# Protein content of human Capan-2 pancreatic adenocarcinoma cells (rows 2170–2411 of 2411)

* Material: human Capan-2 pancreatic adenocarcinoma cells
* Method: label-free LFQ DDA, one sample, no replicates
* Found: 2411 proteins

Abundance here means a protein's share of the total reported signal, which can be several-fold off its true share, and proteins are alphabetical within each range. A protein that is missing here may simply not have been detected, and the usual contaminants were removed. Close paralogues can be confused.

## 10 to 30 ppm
* AAMP – Angio-associated migratory cell protein
* ACTR1B – Beta-centractin
* ADGRG1 – Adhesion G-protein coupled receptor G1
* AIF1L – Allograft inflammatory factor 1-like
* ALDH1B1 – Aldehyde dehydrogenase X, mitochondrial
* AMDHD2 – N-acetylglucosamine-6-phosphate deacetylase
* AP1S1 – AP-1 complex subunit sigma-1A
* APOBEC3C – DNA dC->dU-editing enzyme APOBEC-3C
* APOBEC3F – DNA dC->dU-editing enzyme APOBEC-3F
* APOOL – MICOS complex subunit MIC27
* ARGLU1 – Arginine and glutamate-rich protein 1
* ARL3 – ADP-ribosylation factor-like protein 3
* ARMT1 – Damage-control phosphatase ARMT1
* ATP6V1E1 – V-type proton ATPase subunit E 1
* AUP1 – Lipid droplet-regulating VLDL assembly factor AUP1
* BCKDHB – 2-oxoisovalerate dehydrogenase subunit beta, mitochondrial
* BOD1L1 – Biorientation of chromosomes in cell division protein 1-like 1
* BOLA1 – BolA-like protein 1
* BRCC3 – Lys-63-specific deubiquitinase BRCC36
* BRK1 – Protein BRICK1
* BYSL – Bystin
* C12orf57 – Protein C10
* CAMK2D – Calcium/calmodulin-dependent protein kinase type II subunit delta
* CCDC97 – Coiled-coil domain-containing protein 97
* CDC73 – Parafibromin
* CDK4 – Cyclin-dependent kinase 4
* CDK5 – Cyclin-dependent kinase 5
* CDKN2A – Cyclin-dependent kinase inhibitor 2A
* CENPF – Centromere protein F
* CHEK1 – Serine/threonine-protein kinase Chk1
* CKMT1A – Creatine kinase U-type, mitochondrial
* CLASP2 – CLIP-associating protein 2
* CLN6 – Ceroid-lipofuscinosis neuronal protein 6
* CLPX – ATP-dependent clpX-like chaperone, mitochondrial
* CLUH – Clustered mitochondria homolog
* CTSH – Pro-cathepsin H
* CYBA – Cytochrome b-245 light chain
* DAG1 – Dystroglycan 1
* DCUN1D5 – DCN1-like protein 5
* DDI2 – Protein DDI1 homolog 2
* DNAJB12 – DnaJ homolog subfamily B member 12
* DNAJC11 – DnaJ homolog subfamily C member 11
* DOCK7 – Dedicator of cytokinesis protein 7
* DOHH – Deoxyhypusine hydroxylase
* DPF2 – Zinc finger protein ubi-d4
* EBP – 3-beta-hydroxysteroid-Delta(8),Delta(7)-isomerase
* ECT2 – Protein ECT2
* EDC3 – Enhancer of mRNA-decapping protein 3
* EIF2B4 – Translation initiation factor eIF2B subunit delta
* ERGIC3 – Endoplasmic reticulum-Golgi intermediate compartment protein 3
* EXOC5 – Exocyst complex component 5
* EXOSC2 – Exosome complex component RRP4
* FKBP11 – Peptidyl-prolyl cis-trans isomerase FKBP11
* FOSL1 – Fos-related antigen 1
* FSTL1 – Follistatin-related protein 1
* GMPPA – Mannose-1-phosphate guanylyltransferase regulatory subunit alpha
* GNL3 – Guanine nucleotide-binding protein-like 3
* GPR107 – Protein GPR107
* GSK3B – Glycogen synthase kinase-3 beta
* GTF3C4 – General transcription factor 3C polypeptide 4
* HAGH – Hydroxyacylglutathione hydrolase, mitochondrial
* HEATR1 – HEAT repeat-containing protein 1
* HSPG2 – Basement membrane-specific heparan sulfate proteoglycan core protein
* IPO11 – Importin-11
* KIF2A – Kinesin-like protein KIF2A
* LACTB – Serine beta-lactamase-like protein LACTB, mitochondrial
* LAS1L – Ribosomal biogenesis protein LAS1L
* LRRC1 – Leucine-rich repeat-containing protein 1
* MAD1L1 – Mitotic spindle assembly checkpoint protein MAD1
* MAP7D1 – MAP7 domain-containing protein 1
* MGME1 – Mitochondrial genome maintenance exonuclease 1
* MIA2 – Melanoma inhibitory activity protein 2
* MIDEAS – Mitotic deacetylase-associated SANT domain protein
* MIEN1 – Migration and invasion enhancer 1
* MLEC – Malectin
* MPDU1 – Mannose-P-dolichol utilization defect 1 protein
* MPHOSPH6 – M-phase phosphoprotein 6
* MRPL16 – Large ribosomal subunit protein uL16m
* MRPL2 – Large ribosomal subunit protein uL2m
* MRPL23 – Large ribosomal subunit protein uL23m
* MRPL37 – Large ribosomal subunit protein mL37
* MRPL4 – Large ribosomal subunit protein uL4m
* MRPL45 – Large ribosomal subunit protein mL45
* MRPL47 – Large ribosomal subunit protein uL29m
* MRPS17 – Small ribosomal subunit protein uS17m
* MRPS25 – Small ribosomal subunit protein mS25
* NACC1 – Nucleus accumbens-associated protein 1
* NBN – Nibrin
* NCSTN – Nicastrin
* NECAP1 – Adaptin ear-binding coat-associated protein 1
* NIPBL – Nipped-B-like protein
* NMT2 – Glycylpeptide N-tetradecanoyltransferase 2
* NOL9 – Polynucleotide 5'-hydroxyl-kinase NOL9
* NTPCR – Cancer-related nucleoside-triphosphatase
* OAS3 – 2'-5'-oligoadenylate synthase 3
* OGA – Protein O-GlcNAcase
* OVCA2 – Esterase OVCA2
* PAPOLA – Poly(A) polymerase alpha
* PDCD11 – Protein RRP5 homolog
* PDP1 – [Pyruvate dehydrogenase [acetyl-transferring]]-phosphatase 1, mitochondrial
* PELO – Protein pelota homolog
* PGM2L1 – Glucose 1,6-bisphosphate synthase
* PI4K2A – Phosphatidylinositol 4-kinase type 2-alpha
* PIP4P1 – Type 1 phosphatidylinositol 4,5-bisphosphate 4-phosphatase
* PLD3 – 5'-3' exonuclease PLD3
* PNKP – Bifunctional polynucleotide phosphatase/kinase
* POF1B – Protein POF1B
* PPFIA1 – Liprin-alpha-1
* PPP2R5E – Serine/threonine-protein phosphatase 2A 56 kDa regulatory subunit epsilon isoform
* PPP4R1 – Serine/threonine-protein phosphatase 4 regulatory subunit 1
* PPP4R3A – Serine/threonine-protein phosphatase 4 regulatory subunit 3A
* PPWD1 – Peptidylprolyl isomerase domain and WD repeat-containing protein 1
* PREP – Prolyl endopeptidase
* PROCR – Endothelial protein C receptor
* PRPSAP2 – Phosphoribosyl pyrophosphate synthase-associated protein 2
* PRXL2A – Peroxiredoxin-like 2A
* PTPRE – Receptor-type tyrosine-protein phosphatase epsilon
* PUDP – Pseudouridine-5'-phosphatase
* PUS1 – Pseudouridylate synthase 1 homolog
* RABL6 – Rab-like protein 6
* RAC2 – Ras-related C3 botulinum toxin substrate 2
* RBM27 – RNA-binding protein 27
* RCL1 – RNA 3'-terminal phosphate cyclase-like protein
* RNASEH2C – Ribonuclease H2 subunit C
* ROCK1 – Rho-associated protein kinase 1
* RPL7L1 – Ribosomal protein uL30-like
* RTCA – RNA 3'-terminal phosphate cyclase
* SAFB2 – Scaffold attachment factor B2
* SH3BGRL2 – SH3 domain-binding glutamic acid-rich-like protein 2
* SLC44A1 – Choline transporter-like protein 1
* SLC4A1AP – Kanadaptin
* SLC7A1 – High affinity cationic amino acid transporter 1
* SLMAP – Sarcolemmal membrane-associated protein
* SMAD3/SMAD2 – Mothers against decapentaplegic homolog 3
* SMURF2 – E3 ubiquitin-protein ligase SMURF2
* SPATS2 – Spermatogenesis-associated serine-rich protein 2
* SQLE – Squalene monooxygenase
* SRP19 – Signal recognition particle 19 kDa protein
* SYMPK – Symplekin
* TBC1D4 – TBC1 domain family member 4
* TBC1D5 – TBC1 domain family member 5
* TEX10 – Testis-expressed protein 10
* THOC6 – THO complex subunit 6
* TMEM59 – Transmembrane protein 59
* TNS3 – Tensin-3
* TRIM56 – E3 ubiquitin-protein ligase TRIM56
* TXNDC9 – Thioredoxin domain-containing protein 9
* UBAP2 – Ubiquitin-associated protein 2
* UFSP2 – Ufm1-specific protease 2
* UPF2 – Regulator of nonsense transcripts 2
* UTP18 – U3 small nucleolar RNA-associated protein 18 homolog
* VPS28 – Vacuolar protein sorting-associated protein 28 homolog
* VPS33B – Vacuolar protein sorting-associated protein 33B
* WDR33 – pre-mRNA 3' end processing protein WDR33
* WNK1 – Serine/threonine-protein kinase WNK1
* XRCC4 – DNA repair protein XRCC4

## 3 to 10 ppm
* ABRAXAS2 – BRISC complex subunit Abraxas 2
* ACO1 – Cytoplasmic aconitate hydratase
* ARMH3 – Armadillo-like helical domain-containing protein 3
* ASS1 – Argininosuccinate synthase
* ATP2B4 – Plasma membrane calcium-transporting ATPase 4
* BIN3 – Bridging integrator 3
* CCNY – Cyclin-Y
* CD276 – CD276 antigen
* CDC42EP4 – Cdc42 effector protein 4
* CEP41 – Centrosomal protein of 41 kDa
* CHAMP1 – Chromosome alignment-maintaining phosphoprotein 1
* CSNK1G3/CSNK1G1/CSNK1G2 – Casein kinase I isoform gamma-3
* CSPG4 – Chondroitin sulfate proteoglycan 4
* CTDSPL2 – CTD small phosphatase-like protein 2
* CWC22 – Pre-mRNA-splicing factor CWC22 homolog
* CYP2S1 – Cytochrome P450 2S1
* DDX19B – ATP-dependent RNA helicase DDX19B
* DERPC – Decreased expression in renal and prostate cancer protein
* DHX16 – Pre-mRNA-splicing factor ATP-dependent RNA helicase DHX16
* DTX2 – Probable E3 ubiquitin-protein ligase DTX2
* EIF2D – Eukaryotic translation initiation factor 2D
* FIBP – Acidic fibroblast growth factor intracellular-binding protein
* GABARAPL2 – Gamma-aminobutyric acid receptor-associated protein-like 2
* GINS1 – DNA replication complex GINS protein PSF1
* GINS3 – DNA replication complex GINS protein PSF3
* GOSR2 – Golgi SNAP receptor complex member 2
* GSTCD – Glutathione S-transferase C-terminal domain-containing protein
* GTF2F1 – General transcription factor IIF subunit 1
* GTF3C3 – General transcription factor 3C polypeptide 3
* H6PD – GDH/6PGL endoplasmic bifunctional protein
* HDHD2 – Haloacid dehalogenase-like hydrolase domain-containing protein 2
* HGFAC – Hepatocyte growth factor activator serine protease
* HIP1 – Huntingtin-interacting protein 1
* HMMR – Hyaluronan mediated motility receptor
* HSD17B7 – 3-keto-steroid reductase/17-beta-hydroxysteroid dehydrogenase 7
* IFIT5 – Interferon-induced protein with tetratricopeptide repeats 5
* IREB2 – Iron-responsive element-binding protein 2
* IRF2BPL – Probable E3 ubiquitin-protein ligase IRF2BPL
* ITPR3 – Inositol 1,4,5-trisphosphate-gated calcium channel ITPR3
* KCTD5 – BTB/POZ domain-containing protein KCTD5
* KIF3B – Kinesin-like protein KIF3B
* LRRC7 – Leucine-rich repeat-containing protein 7
* MARK3 – MAP/microtubule affinity-regulating kinase 3
* MECR – Enoyl-[acyl-carrier-protein] reductase, mitochondrial
* METTL1 – tRNA (guanine-N(7)-)-methyltransferase
* METTL13 – eEF1A lysine and N-terminal methyltransferase
* MINPP1 – Multiple inositol polyphosphate phosphatase 1
* MRPL21 – Large ribosomal subunit protein bL21m
* MRPL32 – Large ribosomal subunit protein bL32m
* MSMO1 – Methylsterol monooxygenase 1
* NDUFB1 – NADH dehydrogenase [ubiquinone] 1 beta subcomplex subunit 1
* NFXL1 – NF-X1-type zinc finger protein NFXL1
* NRP1 – Neuropilin-1
* NUP188 – Nucleoporin NUP188
* OAT – Ornithine aminotransferase, mitochondrial
* PATL1 – Protein PAT1 homolog 1
* PLEKHF2 – Pleckstrin homology domain-containing family F member 2
* POGZ – Pogo transposable element with ZNF domain
* POLA1 – DNA polymerase alpha catalytic subunit
* PRCC – Proline-rich protein PRCC
* PTPRJ – Receptor-type tyrosine-protein phosphatase eta
* RICTOR – Rapamycin-insensitive companion of mTOR
* RSBN1L – Lysine-specific demethylase RSBN1L
* SAP30BP – SAP30-binding protein
* SLC12A2 – Solute carrier family 12 member 2
* SPC25 – Kinetochore protein Spc25
* STX17 – Syntaxin-17
* STX18 – Syntaxin-18
* TARBP2 – RISC-loading complex subunit TARBP2
* TOP2B – DNA topoisomerase 2-beta
* TOR3A – Torsin-3A
* UXS1 – UDP-glucuronic acid decarboxylase 1
* VIRMA – Protein virilizer homolog
* XAB2 – Pre-mRNA-splicing factor SYF1
* XPOT – Exportin-T

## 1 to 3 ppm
* BUD13 – BUD13 homolog
* CDK13 – Cyclin-dependent kinase 13
* GLRX2 – Glutaredoxin-2, mitochondrial
* GPAT3 – Glycerol-3-phosphate acyltransferase 3
* HPS6 – BLOC-2 complex member HPS6
* INTS9 – Integrator complex subunit 9
* LRRC42 – Leucine-rich repeat-containing protein 42
* MED23 – Mediator of RNA polymerase II transcription subunit 23
* MST1R – Macrophage-stimulating protein receptor
* SPEN – Msx2-interacting protein
* VPS50 – Syndetin